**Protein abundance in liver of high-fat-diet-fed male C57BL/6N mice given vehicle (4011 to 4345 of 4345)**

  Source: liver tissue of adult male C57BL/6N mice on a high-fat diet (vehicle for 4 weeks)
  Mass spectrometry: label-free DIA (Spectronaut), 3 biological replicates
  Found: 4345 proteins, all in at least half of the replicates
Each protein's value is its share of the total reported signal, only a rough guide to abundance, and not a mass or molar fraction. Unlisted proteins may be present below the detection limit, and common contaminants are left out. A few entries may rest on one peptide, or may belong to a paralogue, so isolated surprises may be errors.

4011. Igfbp7 – Insulin-like growth factor-binding protein 7 [4.1 ppm]
4012. Psmg3 – Proteasome assembly chaperone 3 [4.1 ppm]
4013. Acsl3 – Fatty acid CoA ligase Acsl3 [4.1 ppm]
4014. Pno1 – RNA-binding protein PNO1 [4.1 ppm]
4015. Mark2 – Serine/threonine-protein kinase MARK2 [4.1 ppm]
4016. Stambp – STAM-binding protein [4.1 ppm]
4017. Brix1 – Ribosome biogenesis protein BRX1 homolog [4.1 ppm]
4018. Immp1l – Mitochondrial inner membrane protease subunit 1 [4.1 ppm]
4019. Galnt1 – Polypeptide N-acetylgalactosaminyltransferase 1 [4 ppm]
4020. Ddx42 – ATP-dependent RNA helicase DDX42 [4 ppm]
4021. Bag1 – BAG family molecular chaperone regulator 1 [4 ppm]
4022. Golga5 – Golgin subfamily A member 5 [4 ppm]
4023. Tacc1 – Transforming acidic coiled-coil-containing protein 1 [4 ppm]
4024. Gjb2 – Gap junction beta-2 protein [4 ppm]
4025. Trappc12 – Trafficking protein particle complex subunit 12 [4 ppm]
4026. Smim8 – Small integral membrane protein 8 [4 ppm]
4027. Ppic – Peptidyl-prolyl cis-trans isomerase C [3.9 ppm]
4028. Tmem150a – Transmembrane protein 150A [3.9 ppm]
4029. Tcof1 – Treacle protein [3.9 ppm]
4030. Ccny – Cyclin-Y [3.9 ppm]
4031. Rpap3 – RNA polymerase II-associated protein 3 [3.9 ppm]
4032. Osbpl9 – Oxysterol-binding protein-related protein 9 [3.9 ppm]
4033. C9 – Complement component C9 [3.9 ppm]
4034. Parp3 – Protein mono-ADP-ribosyltransferase PARP3 [3.9 ppm]
4035. Q91Z58 – Uncharacterized protein C6orf132 homolog [3.9 ppm]
4036. Tomm6 – Mitochondrial import receptor subunit TOM6 homolog [3.8 ppm]
4037. Ddx56 – Probable ATP-dependent RNA helicase DDX56 [3.8 ppm]
4038. Arsa – Arylsulfatase A [3.8 ppm]
4039. Csrp2 – Cysteine and glycine-rich protein 2 [3.8 ppm]
4040. Pgap1 – GPI inositol-deacylase [3.8 ppm]
4041. Rrp12 – RRP12-like protein [3.8 ppm]
4042. Lyrm7 – Complex III assembly factor LYRM7 [3.8 ppm]
4043. Mapda – N6-Methyl-AMP deaminase [3.8 ppm]
4044. Exosc3 – Exosome complex component RRP40 [3.8 ppm]
4045. Zc3h4 – Zinc finger CCCH domain-containing protein 4 [3.8 ppm]
4046. Uqcc5 – Ubiquinol-cytochrome c reductase complex assembly factor 5 [3.8 ppm]
4047. Plin4 – Perilipin-4 [3.8 ppm]
4048. Ccdc50 – Coiled-coil domain-containing protein 50 [3.7 ppm]
4049. Map1lc3b – Microtubule-associated protein 1 light chain 3 beta [3.7 ppm]
4050. Mcrip1 – Mapk-regulated corepressor-interacting protein 1 [3.7 ppm]
4051. Vma22 – Vacuolar ATPase assembly protein VMA22 [3.7 ppm]
4052. Eif1ax – Eukaryotic translation initiation factor 1A, X-chromosomal [3.7 ppm]
4053. Bag5 – BAG family molecular chaperone regulator 5 [3.7 ppm]
4054. Gucy1b1 – Guanylate cyclase soluble subunit beta-1 [3.7 ppm]
4055. Gpihbp1 – Glycosylphosphatidylinositol-anchored high density lipoprotein-binding protein 1 [3.7 ppm]
4056. Zc3h14 – Zinc finger CCCH domain-containing protein 14 [3.7 ppm]
4057. Plekha7 – Pleckstrin homology domain-containing family A member 7 [3.7 ppm]
4058. Dpt – Dermatopontin [3.7 ppm]
4059. Cog4 – Conserved oligomeric Golgi complex subunit 4 [3.7 ppm]
4060. Smim12 – Small integral membrane protein 12 [3.7 ppm]
4061. Copz2 – Coatomer subunit zeta-2 [3.7 ppm]
4062. Ehd4 – EH domain-containing protein 4 [3.7 ppm]
4063. Lyar – Cell growth-regulating nucleolar protein [3.7 ppm]
4064. Trappc11 – Trafficking protein particle complex subunit 11 [3.7 ppm]
4065. Inf2 – Inverted formin-2 [3.7 ppm]
4066. Fermt3 – Fermitin family homolog 3 [3.6 ppm]
4067. Vps51 – Vacuolar protein sorting-associated protein 51 homolog [3.6 ppm]
4068. Dapk2 – Death-associated protein kinase 2 [3.6 ppm]
4069. Smad2 – Mothers against decapentaplegic homolog 2 [3.6 ppm]
4070. Pih1d1 – PIH1 domain-containing protein 1 [3.6 ppm]
4071. Micu1 – Calcium uptake protein 1, mitochondrial [3.6 ppm]
4072. Dus3l – tRNA-dihydrouridine(47) synthase [NAD(P)(+)]-like [3.6 ppm]
4073. Xpo5 – Exportin-5 [3.6 ppm]
4074. Entpd8 – Ectonucleoside triphosphate diphosphohydrolase 8 [3.6 ppm]
4075. Ubqln4 – Ubiquilin-4 [3.6 ppm]
4076. Chid1 – Chitinase domain-containing protein 1 [3.6 ppm]
4077. Pecam1 – Platelet endothelial cell adhesion molecule [3.6 ppm]
4078. Hemk2 – Methyltransferase HEMK2 [3.6 ppm]
4079. Ablim1 – Actin-binding LIM protein 1 [3.6 ppm]
4080. Pi4k2a – Phosphatidylinositol 4-kinase type 2-alpha [3.6 ppm]
4081. Smim11 – Small integral membrane protein 11 [3.6 ppm]
4082. Nr1d1 – Nuclear receptor subfamily 1 group D member 1 [3.6 ppm]
4083. Ezr – Ezrin [3.5 ppm]
4084. Pkn1 – Serine/threonine-protein kinase N1 [3.5 ppm]
4085. Snx24 – Sorting nexin-24 [3.5 ppm]
4086. Alg11 – GDP-Man:Man(3)GlcNAc(2)-PP-Dol alpha-1,2-mannosyltransferase [3.5 ppm]
4087. Ptgr1 – Prostaglandin reductase 1 [3.5 ppm]
4088. Baiap2l1 – BAR/IMD domain-containing adapter protein 2-like 1 [3.5 ppm]
4089. Seh1l – Nucleoporin SEH1 [3.5 ppm]
4090. Fbln1 – Fibulin-1 [3.5 ppm]
4091. Arhgap12 – Rho GTPase-activating protein 12 [3.4 ppm]
4092. Igfbp4 – Insulin-like growth factor-binding protein 4 [3.4 ppm]
4093. B3gat3 – Galactosylgalactosylxylosylprotein 3-beta-glucuronosyltransferase 3 [3.4 ppm]
4094. Cdh1 – Cadherin-1 [3.4 ppm]
4095. Ano10 – Anoctamin-10 [3.4 ppm]
4096. Unc119b – Protein unc-119 homolog B [3.4 ppm]
4097. Dock7 – Dedicator of cytokinesis protein 7 [3.4 ppm]
4098. Ppcdc – Phosphopantothenoylcysteine decarboxylase [3.4 ppm]
4099. Gcc2 – GRIP and coiled-coil domain-containing protein 2 [3.4 ppm]
4100. Ccdc43 – Coiled-coil domain-containing protein 43 [3.4 ppm]
4101. Smug1 – Single-strand selective monofunctional uracil DNA glycosylase [3.4 ppm]
4102. Rbbp6 – E3 ubiquitin-protein ligase RBBP6 [3.4 ppm]
4103. Myo9b – Unconventional myosin-IXb [3.3 ppm]
4104. Sqle – Squalene monooxygenase [3.3 ppm]
4105. Cyp4a12b – Cytochrome P450 4A12B [3.3 ppm]
4106. Tmcc1 – Transmembrane and coiled-coil domains protein 1 [3.3 ppm]
4107. Phka1 – Phosphorylase b kinase regulatory subunit alpha, skeletal muscle isoform [3.3 ppm]
4108. Mgam – Sucrase-isomaltase, intestinal [3.3 ppm]
4109. Riox2 – Ribosomal oxygenase 2 [3.3 ppm]
4110. Wdtc1 – WD and tetratricopeptide repeats protein 1 [3.3 ppm]
4111. Shoc2 – Leucine-rich repeat protein SHOC-2 [3.3 ppm]
4112. Mgmt – Methylated-DNA--protein-cysteine methyltransferase [3.3 ppm]
4113. Cd74 – H-2 class II histocompatibility antigen gamma chain [3.3 ppm]
4114. Ptdss1 – Phosphatidylserine synthase 1 [3.3 ppm]
4115. Ltn1 – E3 ubiquitin-protein ligase listerin [3.3 ppm]
4116. Susd2 – Sushi domain-containing protein 2 [3.3 ppm]
4117. Man1a2 – Mannosyl-oligosaccharide 1,2-alpha-mannosidase IB [3.3 ppm]
4118. Pigt – GPI-anchor transamidase component PIGT [3.2 ppm]
4119. Tars3 – Threonine--tRNA ligase 2, cytoplasmic [3.2 ppm]
4120. Cd151 – CD151 antigen [3.2 ppm]
4121. Pars2 – Probable proline--tRNA ligase, mitochondrial [3.2 ppm]
4122. Ube2q1 – Ubiquitin-conjugating enzyme E2 Q1 [3.2 ppm]
4123. Ppfia1 – Ppfia1 protein [3.2 ppm]
4124. Defa20 – Alpha-defensin 20 [3.2 ppm]
4125. Tbl1xr1/Tbl1x – F-box-like/WD repeat-containing protein TBL1XR1 [3.2 ppm]
4126. Mtif2 – Translation initiation factor IF-2, mitochondrial [3.2 ppm]
4127. 5730455P16Rik – Protein Njmu-R1 [3.2 ppm]
4128. Uqcc1 – Ubiquinol-cytochrome c reductase complex assembly factor 1 [3.1 ppm]
4129. Acmsd – 2-amino-3-carboxymuconate-6-semialdehyde decarboxylase [3.1 ppm]
4130. Ubr1 – E3 ubiquitin-protein ligase UBR1 [3.1 ppm]
4131. Stx16 – Syntaxin-16 [3.1 ppm]
4132. Fam50a – Protein FAM50A [3.1 ppm]
4133. Arhgap5 – Rho GTPase-activating protein 5 [3.1 ppm]
4134. Cpb2 – Carboxypeptidase B2 [3.1 ppm]
4135. Tep1 – Telomerase protein component 1 [3.1 ppm]
4136. Cebpb – CCAAT/enhancer-binding protein beta [3.1 ppm]
4137. Otud7b/Otud7a – OTU domain-containing protein 7B [3 ppm]
4138. Bms1 – BMS1 homolog, ribosome assembly protein (Yeast) [3 ppm]
4139. Mcam – Cell surface glycoprotein MUC18 [3 ppm]
4140. Bysl – Bystin [3 ppm]
4141. Becn1 – Beclin-1 [3 ppm]
4142. Rnf5 – E3 ubiquitin-protein ligase RNF5 [3 ppm]
4143. Lsm1 – U6 snRNA-associated Sm-like protein LSm1 [3 ppm]
4144. Nudcd3 – NudC domain-containing protein 3 [3 ppm]
4145. Ppp1r11 – E3 ubiquitin-protein ligase PPP1R11 [3 ppm]
4146. Ube2f – NEDD8-conjugating enzyme UBE2F [3 ppm]
4147. Akap13 – A-kinase anchor protein 13 [3 ppm]
4148. Wtap – Pre-mRNA-splicing regulator WTAP [3 ppm]
4149. Glyr1 – Cytokine-like nuclear factor N-PAC [2.9 ppm]
4150. Znf598 – E3 ubiquitin-protein ligase ZNF598 [2.9 ppm]
4151. Tmtc3 – Protein O-mannosyl-transferase TMTC3 [2.9 ppm]
4152. Ipo11 – Importin-11 [2.9 ppm]
4153. Elp2 – Elongator complex protein 2 [2.9 ppm]
4154. Nfxl1 – Nuclear transcription factor, X-box binding-like 1 [2.9 ppm]
4155. Hscb – Iron-sulfur cluster co-chaperone protein HscB [2.9 ppm]
4156. Slc17a2 – Sodium-dependent phosphate transport protein 3 [2.9 ppm]
4157. Zc3hc1 – Zinc finger C3HC-type protein 1 [2.9 ppm]
4158. 2310061I04Rik – RIKEN cDNA 2310061I04 gene [2.9 ppm]
4159. Hsbp1 – Heat shock factor-binding protein 1 [2.8 ppm]
4160. Lpin2 – Phosphatidate phosphatase LPIN2 [2.8 ppm]
4161. Ints5 – Integrator complex subunit 5 [2.8 ppm]
4162. Sbf1 – Myotubularin-related protein 5 [2.8 ppm]
4163. Trmu – Mitochondrial tRNA-specific 2-thiouridylase 1 [2.8 ppm]
4164. Hook1 – Protein Hook homolog 1 [2.8 ppm]
4165. Nelfa – Negative elongation factor A [2.8 ppm]
4166. Atg9a – Autophagy-related protein 9A [2.8 ppm]
4167. Igkv1-135 – Immunoglobulin kappa variable 1-135 [2.8 ppm]
4168. Isy1 – Pre-mRNA-splicing factor ISY1 homolog [2.8 ppm]
4169. Ndc1 – Nucleoporin NDC1 [2.8 ppm]
4170. Ddhd2 – Triacylglycerol hydrolase DDHD2 [2.8 ppm]
4171. Pnpla7 – Patatin-like phospholipase domain-containing protein 7 [2.8 ppm]
4172. Vps4a – Vacuolar protein sorting-associated protein 4A [2.8 ppm]
4173. Zfpl1 – Zinc finger protein-like 1 [2.8 ppm]
4174. Smarcd2 – SWI/SNF-related matrix-associated actin-dependent regulator of chromatin subfamily D member 2 [2.8 ppm]
4175. Smap – Small acidic protein [2.7 ppm]
4176. Cpsf7 – Cleavage and polyadenylation specificity factor subunit 7 [2.7 ppm]
4177. Nat10 – RNA cytidine acetyltransferase [2.7 ppm]
4178. Smarca4/Smarca2 – SWI/SNF-related matrix-associated actin-dependent regulator of chromatin subfamily A member 4 [2.7 ppm]
4179. Myef2 – Myelin expression factor 2 [2.7 ppm]
4180. Paxbp1 – PAX3- and PAX7-binding protein 1 [2.7 ppm]
4181. Bckdk – Branched-chain alpha-ketoacid dehydrogenase kinase [2.7 ppm]
4182. Rbm28 – RNA-binding protein 28 [2.7 ppm]
4183. Prkd3 – Serine/threonine-protein kinase D3 [2.7 ppm]
4184. F5 – Coagulation factor V [2.6 ppm]
4185. Unc45a – Protein unc-45 homolog A [2.6 ppm]
4186. Afg2a – ATPase family gene 2 protein homolog A [2.6 ppm]
4187. Thoc1 – THO complex subunit 1 [2.6 ppm]
4188. Aftph – Aftiphilin [2.6 ppm]
4189. Cyb5r1 – NADH-cytochrome b5 reductase 1 [2.6 ppm]
4190. Naa38 – N-alpha-acetyltransferase 38, NatC auxiliary subunit [2.6 ppm]
4191. Chchd5 – Coiled-coil-helix-coiled-coil-helix domain-containing protein 5 [2.6 ppm]
4192. Umad1 – UMAP1-MVP12 associated (UMA) domain containing 1 [2.6 ppm]
4193. Coq8b – Atypical kinase COQ8B, mitochondrial [2.6 ppm]
4194. Raver1 – Ribonucleoprotein PTB-binding 1 [2.6 ppm]
4195. Alkbh3 – Alpha-ketoglutarate-dependent dioxygenase alkB homolog 3 [2.6 ppm]
4196. Pyroxd2 – Pyridine nucleotide-disulfide oxidoreductase domain-containing protein 2 [2.5 ppm]
4197. Plekho2 – Pleckstrin homology domain-containing family O member 2 [2.5 ppm]
4198. Arln – Sarcoplasmic/endoplasmic reticulum calcium ATPase regulator ARLN [2.5 ppm]
4199. Cyp2c55 – Cytochrome P450 2C55 [2.5 ppm]
4200. Ppil2 – RING-type E3 ubiquitin-protein ligase PPIL2 [2.5 ppm]
4201. Micu2 – Calcium uptake protein 2, mitochondrial [2.5 ppm]
4202. Aaas – Aladin [2.5 ppm]
4203. Arfgap3 – ADP-ribosylation factor GTPase-activating protein 3 [2.4 ppm]
4204. Klhdc10 – Kelch domain-containing protein 10 [2.4 ppm]
4205. Ints3 – Integrator complex subunit 3 [2.4 ppm]
4206. Ints7 – Integrator complex subunit 7 [2.4 ppm]
4207. Ighv7-1 – Immunoglobulin heavy variable 7-1 [2.4 ppm]
4208. Stk16 – Serine/threonine-protein kinase 16 [2.4 ppm]
4209. Mtrex – Exosome RNA helicase MTR4 [2.4 ppm]
4210. Gnpat – Dihydroxyacetone phosphate acyltransferase [2.4 ppm]
4211. Wdr18 – WD repeat-containing protein 18 [2.3 ppm]
4212. Mars2 – Methionine--tRNA ligase, mitochondrial [2.3 ppm]
4213. Cnot10 – CCR4-NOT transcription complex subunit 10 [2.3 ppm]
4214. Sin3a – Paired amphipathic helix protein Sin3a [2.3 ppm]
4215. Fastkd2 – FAST kinase domain-containing protein 2, mitochondrial [2.3 ppm]
4216. Chm – Rab proteins geranylgeranyltransferase component A [2.3 ppm]
4217. Fbxo21 – F-box only protein 21 [2.3 ppm]
4218. Alas2 – 5-aminolevulinate synthase, erythroid-specific, mitochondrial [2.3 ppm]
4219. Maged1 – Melanoma-associated antigen D1 [2.3 ppm]
4220. Tm6sf2 – Transmembrane 6 superfamily member 2 [2.2 ppm]
4221. Tspan31 – Tetraspanin-31 [2.2 ppm]
4222. Acap2 – Arf-GAP with coiled-coil, ANK repeat and PH domain-containing protein 2 [2.2 ppm]
4223. Rabep2 – Rab GTPase-binding effector protein 2 [2.2 ppm]
4224. Znrf2 – E3 ubiquitin-protein ligase ZNRF2 [2.2 ppm]
4225. Gls – Glutaminase kidney isoform, mitochondrial [2.2 ppm]
4226. Mtfmt – Methionyl-tRNA formyltransferase, mitochondrial [2.2 ppm]
4227. Mphosph10 – U3 small nucleolar ribonucleoprotein protein MPP10 [2.2 ppm]
4228. Cd163 – Scavenger receptor cysteine-rich type 1 protein M130 [2.2 ppm]
4229. Nisch – Nischarin [2.1 ppm]
4230. Ormdl1 – ORM1-like protein 1 [2.1 ppm]
4231. Ugt2a2/Ugt2a1 – UDP-glucuronosyltransferase 2A2 [2.1 ppm]
4232. Pi4kb – Phosphatidylinositol 4-kinase beta [2.1 ppm]
4233. Prmt3 – Protein arginine N-methyltransferase 3 [2.1 ppm]
4234. Vps37b – Vacuolar protein sorting-associated protein 37B [2.1 ppm]
4235. Smim1 – Small integral membrane protein 1 [2.1 ppm]
4236. Dhx16 – Pre-mRNA-splicing factor ATP-dependent RNA helicase DHX16 [2.1 ppm]
4237. Slc9a1 – Sodium/hydrogen exchanger 1 [2.1 ppm]
4238. Ttc33 – Tetratricopeptide repeat protein 33 [2.1 ppm]
4239. Alg9 – Alpha-1,2-mannosyltransferase ALG9 [2.1 ppm]
4240. Kptn – KICSTOR complex protein kaptin [2.1 ppm]
4241. TCAIM – T-cell activation inhibitor, mitochondrial [2 ppm]
4242. Cdc123 – Translation initiation factor eIF2 assembly protein [2 ppm]
4243. Fxr2 – RNA-binding protein FXR2 [2 ppm]
4244. Camsap3 – Calmodulin-regulated spectrin-associated protein 3 [2 ppm]
4245. Ndst1 – Bifunctional heparan sulfate N-deacetylase/N-sulfotransferase 1 [2 ppm]
4246. Clasp2 – CLIP-associating protein 2 [2 ppm]
4247. Rsrc1 – Serine/Arginine-related protein 53 [2 ppm]
4248. Mgat1 – Alpha-1,3-mannosyl-glycoprotein 2-beta-N-acetylglucosaminyltransferase [1.9 ppm]
4249. Zfyve19 – Abscission/NoCut checkpoint regulator [1.9 ppm]
4250. Slc43a3 – Equilibrative nucleobase transporter 1 [1.9 ppm]
4251. Igfbp2 – Insulin-like growth factor-binding protein 2 [1.9 ppm]
4252. Mt1 – Metallothionein-1 [1.9 ppm]
4253. Agrn – Agrin [1.9 ppm]
4254. Lama5 – Laminin subunit alpha-5 [1.9 ppm]
4255. Alg3 – Dol-P-Man:Man(5)GlcNAc(2)-PP-Dol alpha-1,3-mannosyltransferase [1.9 ppm]
4256. Rragd/Rragc – Ras-related GTP-binding protein D [1.9 ppm]
4257. Cox18 – Cytochrome c oxidase assembly protein COX18, mitochondrial [1.9 ppm]
4258. Nosip – Nitric oxide synthase-interacting protein [1.8 ppm]
4259. Ikbkb – Inhibitor of nuclear factor kappa-B kinase subunit beta [1.8 ppm]
4260. Sparcl1 – SPARC-like protein 1 [1.8 ppm]
4261. Zng1 – Zinc-regulated GTPase metalloprotein activator 1 [1.8 ppm]
4262. Eloa – Elongin-A [1.8 ppm]
4263. Znf22 – Zinc finger protein 22 [1.8 ppm]
4264. Atp6ap1 – V-type proton ATPase subunit S1 [1.8 ppm]
4265. Ankle2 – Ankyrin repeat and LEM domain-containing protein 2 [1.8 ppm]
4266. Tmf1 – TATA element modulatory factor [1.8 ppm]
4267. Slc12a7 – Solute carrier family 12 member 7 [1.8 ppm]
4268. Ercc2 – General transcription and DNA repair factor IIH helicase subunit XPD [1.7 ppm]
4269. Fmod – Fibromodulin [1.7 ppm]
4270. Ube4b – Ubiquitin conjugation factor E4 B [1.7 ppm]
4271. Cln3 – Battenin [1.7 ppm]
4272. Tfrc – Transferrin receptor protein 1 [1.7 ppm]
4273. Myo5b – Unconventional myosin-Vb [1.7 ppm]
4274. C1qc – Complement C1q subcomponent subunit C [1.7 ppm]
4275. Ints14 – Integrator complex subunit 14 [1.7 ppm]
4276. Phaf1 – Phagosome assembly factor 1 [1.7 ppm]
4277. Stxbp1 – Syntaxin-binding protein 1 [1.6 ppm]
4278. Sharpin – Sharpin [1.6 ppm]
4279. Cgrrf1 – Cell growth regulator with RING finger domain protein 1 [1.6 ppm]
4280. Ighv5-16 – Immunoglobulin heavy variable 5-16 [1.6 ppm]
4281. Fbn1 – Fibrillin-1 [1.6 ppm]
4282. C2 – Complement C2 [1.5 ppm]
4283. Hk3 – Hexokinase-3 [1.5 ppm]
4284. Arl6ip4 – ADP-ribosylation factor-like protein 6-interacting protein 4 [1.5 ppm]
4285. B4galt7 – Beta-1,4-galactosyltransferase 7 [1.5 ppm]
4286. Tmem102 – Transmembrane protein 102 [1.5 ppm]
4287. Serpina11 – Serpin A11 [1.5 ppm]
4288. Inip – SOSS complex subunit C [1.5 ppm]
4289. Slc43a1 – Large neutral amino acids transporter small subunit 3 [1.5 ppm]
4290. Cpeb4 – Cytoplasmic polyadenylation element-binding protein 4 [1.5 ppm]
4291. Specc1l – Cytospin-A [1.4 ppm]
4292. Rhod – Rho-related GTP-binding protein RhoD [1.4 ppm]
4293. Zyg11b – Protein zyg-11 homolog B [1.4 ppm]
4294. Q0VG49 – Uncharacterized protein C15orf61 homolog [1.4 ppm]
4295. Polrmt – DNA-directed RNA polymerase, mitochondrial [1.4 ppm]
4296. Gpat3 – Glycerol-3-phosphate acyltransferase 3 [1.4 ppm]
4297. Col6a5 – Collagen alpha-5(VI) chain [1.4 ppm]
4298. Cdh13 – Cadherin-13 [1.4 ppm]
4299. Herc2 – E3 ubiquitin-protein ligase HERC2 [1.4 ppm]
4300. Sbno1 – Protein strawberry notch homolog 1 [1.3 ppm]
4301. Sirt4 – NAD-dependent protein lipoamidase sirtuin-4, mitochondrial [1.3 ppm]
4302. Ndufaf5 – Arginine-hydroxylase NDUFAF5, mitochondrial [1.3 ppm]
4303. Tbl3 – Transducin beta-like protein 3 [1.3 ppm]
4304. Wdr73 – Integrator complex assembly factor WDR73 [1.3 ppm]
4305. F8a1 – 40-kDa huntingtin-associated protein [1.3 ppm]
4306. Slc38a10 – Solute carrier family 38 member 10 [1.3 ppm]
4307. Gm5478 – Predicted pseudogene 5478 [1.3 ppm]
4308. Ipo8 – Importin-8 [1.2 ppm]
4309. Rnf149 – E3 ubiquitin-protein ligase RNF149 [1.2 ppm]
4310. Heatr6 – HEAT repeat-containing protein 6 [1.2 ppm]
4311. Vps37c – Vacuolar protein sorting-associated protein 37C [1.2 ppm]
4312. Trrap – Transformation/transcription domain-associated protein [1.1 ppm]
4313. Csnk1g3 – Casein kinase I isoform gamma-3 [1.1 ppm]
4314. Siglec1 – Sialoadhesin [1.1 ppm]
4315. Rmnd5a – E3 ubiquitin-protein ligase RMND5A [1.1 ppm]
4316. Fam25a – Protein FAM25A [1.1 ppm]
4317. Mtrf1 – Peptide chain release factor 1, mitochondrial [1.1 ppm]
4318. Lpin1 – Phosphatidate phosphatase LPIN1 [1 ppm]
4319. Hmgcr – 3-hydroxy-3-methylglutaryl-coenzyme A reductase [1 ppm]
4320. Angel2 – Protein angel homolog 2 [1 ppm]
4321. Dgat2 – Diacylglycerol O-acyltransferase 2 [1 ppm]
4322. Map7d1 – MAP7 domain-containing protein 1 [0.98 ppm]
4323. Rab8b – Ras-related protein Rab-8B [0.97 ppm]
4324. Heatr1 – HEAT repeat-containing protein 1 [0.91 ppm]
4325. Hgfac – Hepatocyte growth factor activator serine protease [0.88 ppm]
4326. Itfg1 – T-cell immunomodulatory protein [0.87 ppm]
4327. Noc4l – Nucleolar complex protein 4 homolog [0.83 ppm]
4328. Anxa13 – Annexin A13 [0.82 ppm]
4329. Tbc1d2b – TBC1 domain family member 2B [0.82 ppm]
4330. Ddx27 – Probable ATP-dependent RNA helicase DDX27 [0.75 ppm]
4331. Fgd6 – FYVE, RhoGEF and PH domain-containing protein 6 [0.74 ppm]
4332. Tmppe – Transmembrane protein with metallophosphoesterase domain [0.73 ppm]
4333. Khdc4 – KH homology domain-containing protein 4 [0.62 ppm]
4334. Tsc22d2 – TSC22 domain family protein 2 [0.6 ppm]
4335. Gcgr – Glucagon receptor [0.59 ppm]
4336. Xiap – E3 ubiquitin-protein ligase XIAP [0.55 ppm]
4337. Daam1 – Disheveled-associated activator of morphogenesis 1 [0.54 ppm]
4338. Secisbp2 – Selenocysteine insertion sequence-binding protein 2 [0.54 ppm]
4339. Apcs – Serum amyloid P-component [0.5 ppm]
4340. Raet1a/Raet1b/Raet1c/… – Retinoic acid early-inducible protein 1-alpha [0.49 ppm]
4341. Dcp1a – mRNA-decapping enzyme 1A [0.41 ppm]
4342. Man1b1 – Endoplasmic reticulum mannosyl-oligosaccharide 1,2-alpha-mannosidase [0.28 ppm]
4343. Ifrd2 – Interferon-related developmental regulator 2 [0.28 ppm]
4344. Nol8 – Nucleolar protein 8 [0.21 ppm]
4345. Fastkd5 – FAST kinase domain-containing protein 5, mitochondrial [0.15 ppm]